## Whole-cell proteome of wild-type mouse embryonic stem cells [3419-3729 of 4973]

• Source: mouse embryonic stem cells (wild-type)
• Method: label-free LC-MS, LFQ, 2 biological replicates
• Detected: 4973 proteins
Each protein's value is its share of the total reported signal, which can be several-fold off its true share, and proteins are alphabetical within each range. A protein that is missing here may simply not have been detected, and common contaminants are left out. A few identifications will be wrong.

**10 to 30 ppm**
gene_name,name
Abr,Active breakpoint cluster region-related protein
Acyp1,Acylphosphatase-1
Adgre5,Adhesion G protein-coupled receptor E5
Akap9,A-kinase anchor protein 9
Akt2,RAC-beta serine/threonine-protein kinase
Atm,Serine-protein kinase ATM
Atp1a3,Sodium/potassium-transporting ATPase subunit alpha-3
Bag3,BAG family molecular chaperone regulator 3
Bend3,BEN domain-containing protein 3
Bnip1,Vesicle transport protein SEC20
Bst2,Bone marrow stromal antigen 2
Camk2g,Calcium/calmodulin-dependent protein kinase type II subunit gamma
Cdca7,Cell division cycle-associated protein 7
Cep131,Centrosomal protein of 131 kDa
Ckmt1,"Creatine kinase U-type, mitochondrial"
Dcxr,L-xylulose reductase
Diablo,Diablo IAP-binding mitochondrial protein
Ecsit,"Evolutionarily conserved signaling intermediate in Toll pathway, mitochondrial"
Eif2ak2,"Interferon-induced, double-stranded RNA-activated protein kinase"
Eif4ebp1,Eukaryotic translation initiation factor 4E-binding protein 1
Epop,Elongin BC and Polycomb repressive complex 2-associated protein
Exoc7,Exocyst complex component 7
Fbxo28,F-box only protein 28
Fpgs,"Folylpolyglutamate synthase, mitochondrial"
Frmd8,FERM domain-containing protein 8
Glipr2,Golgi-associated plant pathogenesis-related protein 1
Glrx5,"Glutaredoxin-related protein 5, mitochondrial"
Gm3604,
Grb7,Growth factor receptor-bound protein 7
Gsk3a,Glycogen synthase kinase-3 alpha
Ibtk,Inhibitor of Bruton tyrosine kinase
Inppl1,"Phosphatidylinositol 3,4,5-trisphosphate 5-phosphatase 2"
Kdm4a,Lysine-specific demethylase 4A
Kin,DNA/RNA-binding protein KIN17
Lmtk2,Serine/threonine-protein kinase LMTK2
Mark3,MAP/microtubule affinity-regulating kinase 3
Med23,Mediator of RNA polymerase II transcription subunit 23
Mrpl23,Large ribosomal subunit protein uL23m
Mrpl43,Large ribosomal subunit protein mL43
Mrps2,Small ribosomal subunit protein uS2m
Msmo1,Methylsterol monooxygenase 1
Mtif2,"Translation initiation factor IF-2, mitochondrial"
Myo5a,Unconventional myosin-Va
Naxd,ATP-dependent (S)-NAD(P)H-hydrate dehydratase
Nfs1,Cysteine desulfurase
Nit1,Deaminated glutathione amidase
Noct,Nocturnin
Npl,N-acetylneuraminate lyase
Nudt9,"ADP-ribose pyrophosphatase, mitochondrial"
Ogfod1,Prolyl 3-hydroxylase OGFOD1
Pi4k2a,Phosphatidylinositol 4-kinase type 2-alpha
Plch1,"1-phosphatidylinositol 4,5-bisphosphate phosphodiesterase eta-1"
Ppil3,Peptidyl-prolyl cis-trans isomerase-like 3
Psmc3ip,Homologous-pairing protein 2 homolog
Ptprk,Receptor-type tyrosine-protein phosphatase kappa
Pttg1,Securin
Pxn,Paxillin
Relch,RAB11-binding protein RELCH
Rexo2,"Oligoribonuclease, mitochondrial"
Rraga,Ras-related GTP-binding protein A
Scd2/Scd3,Stearoyl-CoA desaturase 2
Setx,Probable helicase senataxin
Slc38a4,Sodium-coupled neutral amino acid transporter 4
Slc7a6,Y+L amino acid transporter 2
Smarcd2,SWI/SNF-related matrix-associated actin-dependent regulator of chromatin subfamily D member 2
Sms,Spermine synthase
Spry4,Protein sprouty homolog 4
Sptbn2,Spectrin beta chain
Tasor2,Protein TASOR 2
Tes,Testin
Tfeb,Transcription factor EB
Tmx2,Thioredoxin-related transmembrane protein 2
Tpmt,Thiopurine S-methyltransferase
Trappc12,Trafficking protein particle complex subunit 12
Ttf1,Transcription termination factor 1
Tut4,Terminal uridylyltransferase 4
Utp23,rRNA-processing protein UTP23 homolog
Vps16,Vacuolar protein sorting-associated protein 16 homolog
Wwc2,Protein WWC2
Wwp2,NEDD4-like E3 ubiquitin-protein ligase WWP2
Ythdc1,YTH domain-containing protein 1
Zfp384,Zinc finger protein 384

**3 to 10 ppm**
gene,name
A430005L14Rik,UPF0688 protein C1orf174 homolog
Aagab,Alpha- and gamma-adaptin-binding protein p34
Aasdhppt,L-aminoadipate-semialdehyde dehydrogenase-phosphopantetheinyl transferase
Abitram,Protein Abitram
Abl2,Tyrosine-protein kinase ABL2
Acadvl,"Very long-chain specific acyl-CoA dehydrogenase, mitochondrial"
Actr8,Actin-related protein 8
Adar,Double-stranded RNA-specific adenosine deaminase
Aff4,AF4/FMR2 family member 4
Agrn,Agrin
Ahsa2,Activator of 90 kDa heat shock protein ATPase homolog 2
Aldh3a2,Aldehyde dehydrogenase family 3 member A2
Aldh5a1,"Succinate-semialdehyde dehydrogenase, mitochondrial"
Amacr,Alpha-methylacyl-CoA racemase
Anpep,Aminopeptidase N
Ap3s1,AP-3 complex subunit sigma-1
Apoo,MICOS complex subunit Mic26
Arhgap5,Rho GTPase-activating protein 5
Arid5b,AT-rich interactive domain-containing protein 5B
Arl2,ADP-ribosylation factor-like protein 2
Arnt,Aryl hydrocarbon receptor nuclear translocator
AU015836,Mitochondrial intermembrane space import and assembly protein 40
Bag5,BAG family molecular chaperone regulator 5
Baz1a,Bromodomain adjacent to zinc finger domain protein 1A
Bicral,BRD4-interacting chromatin-remodeling complex-associated protein-like
Bin2,Bridging integrator 2
Birc5,Baculoviral IAP repeat-containing protein 5
Brd8,Bromodomain-containing protein 8
Brox,BRO1 domain-containing protein BROX
Calcoco1,Calcium-binding and coiled-coil domain-containing protein 1
Cbll1,E3 ubiquitin-protein ligase Hakai
Ccdc88c,Protein Daple
Ccnl2,Cyclin-L2
Cdk13,Cyclin-dependent kinase 13
Cecr2,Chromatin remodeling regulator CECR2
Cep85,Centrosomal protein of 85 kDa
Cert1,Ceramide transfer protein
Cnpy4,Protein canopy homolog 4
Coa6,Cytochrome c oxidase assembly factor 6 homolog
Cog5,Conserved oligomeric Golgi complex subunit 5
Commd6,COMM domain-containing protein 6
Coprs,Coordinator of PRMT5 and differentiation stimulator
Creld1,Protein disulfide isomerase Creld1
Ctdspl2,CTD small phosphatase-like protein 2
Ctps2,CTP synthase 2
Dag1,Dystroglycan 1
Daxx,Death domain-associated protein 6
Dcaf4,DDB1- and CUL4-associated factor 4
Dctn5,Dynactin subunit 5
Ddx3y,ATP-dependent RNA helicase DDX3Y
Dennd6a,Protein DENND6A
Derl1,Derlin-1
Dmac1,Distal membrane-arm assembly complex protein 1
Dnajb12,DnaJ homolog subfamily B member 12
Dock5,Dedicator of cytokinesis protein 5
Dock7,Dedicator of cytokinesis protein 7
Dph7,Diphthine methyltransferase
Dpm3,Dolichol-phosphate mannosyltransferase subunit 3
Drosha,Ribonuclease 3
Dus1l,tRNA-dihydrouridine(16/17) synthase [NAD(P)(+)]-like
Dus2,tRNA-dihydrouridine(20) synthase [NAD(P)+]-like
Ecd,Protein ecdysoneless homolog
Elmo2,Engulfment and cell motility protein 2
Eml2,Echinoderm microtubule-associated protein-like 2
Eno3,Beta-enolase
Epn2,Epsin-2
Eps15,Epidermal growth factor receptor substrate 15
Ess2,Splicing factor ESS-2 homolog
Esyt2,Extended synaptotagmin-2
Fam3c,Protein FAM3C
Fam83d,Protein FAM83D
Fbxw8,F-box/WD repeat-containing protein 8
Fhip2a,FHF complex subunit HOOK interacting protein 2A
Fis1,Mitochondrial fission 1 protein
Flcn,Folliculin
Flot1,Flotillin-1
Foxp4,Forkhead box protein P4
Fxn,"Frataxin, mitochondrial"
Fxyd6,FXYD domain-containing ion transport regulator 6
Gng3,Guanine nucleotide-binding protein G(I)/G(S)/G(O) subunit gamma-3
Gosr2,Golgi SNAP receptor complex member 2
Gpn1,GPN-loop GTPase 1
Gprc5a,Retinoic acid-induced protein 3
Hdac3,Histone deacetylase 3
Hexa,Beta-hexosaminidase subunit alpha
Hibch,"3-hydroxyisobutyryl-CoA hydrolase, mitochondrial"
Hp1bp3,Heterochromatin protein 1-binding protein 3
Hspa13,Heat shock 70 kDa protein 13
Ifi30,Gamma-interferon-inducible lysosomal thiol reductase
Ing5/Ing4,Inhibitor of growth protein 5
Iqcb1,IQ calmodulin-binding motif-containing protein 1
Kansl2,KAT8 regulatory NSL complex subunit 2
Kdm2a,Lysine-specific demethylase 2A
Kdm6a,Lysine-specific demethylase 6A
Kdsr,3-ketodihydrosphingosine reductase
Kgd4,Alpha-ketoglutarate dehydrogenase component 4
Kti12,Protein KTI12 homolog
Lama1,Laminin subunit alpha-1
Lamtor2,Ragulator complex protein LAMTOR2
Lcmt1,Leucine carboxyl methyltransferase 1
Lcmt2,tRNA wybutosine-synthesizing protein 4
Leng8,Leukocyte receptor cluster member 8 homolog
Lgals3,Galectin-3
Lgmn,Legumain
Lims1,LIM and senescent cell antigen-like-containing domain protein 1
Lnpk,Endoplasmic reticulum junction formation protein lunapark
Lyplal1,Lysophospholipase-like protein 1
Maged1,Melanoma-associated antigen D1
Maob,Amine oxidase [flavin-containing] B
Map2k6,Dual specificity mitogen-activated protein kinase kinase 6
Map2k7,Dual specificity mitogen-activated protein kinase kinase 7
Mcl1,Induced myeloid leukemia cell differentiation protein Mcl-1 homolog
Med18,Mediator of RNA polymerase II transcription subunit 18
Med22,Mediator of RNA polymerase II transcription subunit 22
Mideas,Mitotic deacetylase associated SANT domain protein
Mrpl27,Large ribosomal subunit protein bL27m
Mrpl48,Large ribosomal subunit protein mL48
Mrps24,Small ribosomal subunit protein uS3m
Mrps6,Small ribosomal subunit protein bS6m
Mtm1,Myotubularin
Myo9b,Unconventional myosin-IXb
Naa40,N-alpha-acetyltransferase 40
Naf1,H/ACA ribonucleoprotein complex non-core subunit NAF1
Nanp,N-acylneuraminate-9-phosphatase
Natd1,Protein NATD1
Ndrg3,Protein NDRG3
Nefh,Neurofilament heavy polypeptide
Nfya,Nuclear transcription factor Y subunit alpha
Nrde2,Nuclear exosome regulator NRDE2
Nsmce2,E3 SUMO-protein ligase NSE2
Nudt2,Bis(5'-nucleosyl)-tetraphosphatase [asymmetrical]
Nudt3,Diphosphoinositol polyphosphate phosphohydrolase 1
Odc1,Ornithine decarboxylase
Orc2,Origin recognition complex subunit 2
Oxr1,Oxidation resistance protein 1
Pak1,Serine/threonine-protein kinase PAK 1
Paox,Peroxisomal N(1)-acetyl-spermine/spermidine oxidase
Pask,PAS domain-containing serine/threonine-protein kinase
Pbk,Lymphokine-activated killer T-cell-originated protein kinase
Pcyox1l,Prenylcysteine oxidase 1-like
Pdia5,Protein disulfide-isomerase A5
Pdp2,"[Pyruvate dehydrogenase [acetyl-transferring]]-phosphatase 2, mitochondrial"
Phf11,PHD finger protein 11
Phf14,PHD finger protein 14
Pias4,E3 SUMO-protein ligase PIAS4
Pinx1,PIN2/TERF1-interacting telomerase inhibitor 1
Plbd2,Putative phospholipase B-like 2
Plekha5,"Pleckstrin homology domain containing, family A member 5"
Plekhf1,Pleckstrin homology domain-containing family F member 1
Plscr1,Phospholipid scramblase 1
Pms1,"PMS1 homolog 1, mismatch repair system component"
Pnkd,Probable thioesterase PNKD
Pnpla6,Patatin-like phospholipase domain-containing protein 6
Poglut2,Protein O-glucosyltransferase 2
Polr3a,DNA-directed RNA polymerase
Polr3d,DNA-directed RNA polymerase III subunit RPC4
Ppp1r12c,Protein phosphatase 1 regulatory subunit 12C
Ppp3r1,Calcineurin subunit B type 1
Ppp4r3b,Serine/threonine-protein phosphatase 4 regulatory subunit 3B
Prkaa1,5'-AMP-activated protein kinase catalytic subunit alpha-1
Prpf18,Pre-mRNA-splicing factor 18
Psmd10,26S proteasome non-ATPase regulatory subunit 10
Ptges2,Prostaglandin E synthase 2
Ptgfrn,Prostaglandin F2 receptor negative regulator
Pwwp3a,PWWP domain-containing DNA repair factor 3A
Rad18,E3 ubiquitin-protein ligase RAD18
Rasa1,Ras GTPase-activating protein 1
Rbm45,RNA-binding protein 45
Rbm6,RNA binding motif protein 6
Rchy1,RING finger and CHY zinc finger domain-containing protein 1
Rcor1,REST corepressor 1
Rela,Transcription factor p65
Rex1bd,Required for excision 1-B domain-containing protein
Rlim,E3 ubiquitin-protein ligase RLIM
Rmdn3,Regulator of microtubule dynamics protein 3
Rnf138,E3 ubiquitin-protein ligase RNF138
Rnf213,E3 ubiquitin-protein ligase RNF213
Rnf220,E3 ubiquitin-protein ligase Rnf220
Rpe,Ribulose-phosphate 3-epimerase
Rpia,Ribose-5-phosphate isomerase
Scyl1,N-terminal kinase-like protein
Serpinb9b,R86
Skp2,S-phase kinase-associated protein 2
Slain2,SLAIN motif-containing protein 2
Slc12a2,Solute carrier family 12 member 2
Slc25a15,Mitochondrial ornithine transporter 1
Slc44a2,Choline transporter-like protein 2
Smg7,Nonsense-mediated mRNA decay factor SMG7
Snx18,Sorting nexin-18
Snx9,Sorting nexin-9
Sp2,Transcription factor Sp2
Spag5,Sperm-associated antigen 5
Spart,Spartin
Spen,Msx2-interacting protein
Spp1,Osteopontin
Src,Proto-oncogene tyrosine-protein kinase Src
Srp14,Signal recognition particle 14 kDa protein
Stn1,CST complex subunit STN1
Sun2,SUN domain-containing protein 2
Tada3,Transcriptional adapter 3
Taf4,TATA-box binding protein associated factor 4
Taok1,Serine/threonine-protein kinase TAO1
Tdrp,Testis development-related protein
Tfb1m,"Dimethyladenosine transferase 1, mitochondrial"
Thg1l,Probable tRNA(His) guanylyltransferase
Timm9,Mitochondrial import inner membrane translocase subunit Tim9
Tk1,"Thymidine kinase, cytosolic"
Tmem256,Transmembrane protein 256
Tmem30a,Cell cycle control protein 50A
Tmf1,TATA element modulatory factor
Tradd,Tumor necrosis factor receptor type 1-associated DEATH domain protein
Trip11,Thyroid hormone receptor interactor 11
Trip6,Thyroid receptor-interacting protein 6
Trmt61a,tRNA (adenine(58)-N(1))-methyltransferase catalytic subunit TRMT61A
Tssc4,U5 small nuclear ribonucleoprotein TSSC4
Txn2,"Thioredoxin, mitochondrial"
Uaca,Uveal autoantigen with coiled-coil domains and ankyrin repeats
Ube2f,NEDD8-conjugating enzyme UBE2F
Uqcc1,Ubiquinol-cytochrome c reductase complex assembly factor 1
Usp34,Ubiquitin carboxyl-terminal hydrolase 34
Vps26c,Vacuolar protein sorting-associated protein 26C
Vps33b,Vacuolar protein sorting-associated protein 33B
Vps35l,VPS35 endosomal protein-sorting factor-like
Vps50,Syndetin
Wasl,Actin nucleation-promoting factor WASL
Wdr59,GATOR2 complex protein WDR59
Zmiz2,Zinc finger MIZ domain-containing protein 2
Znf518b,Zinc finger protein 518B
Znf609,Zinc finger protein 609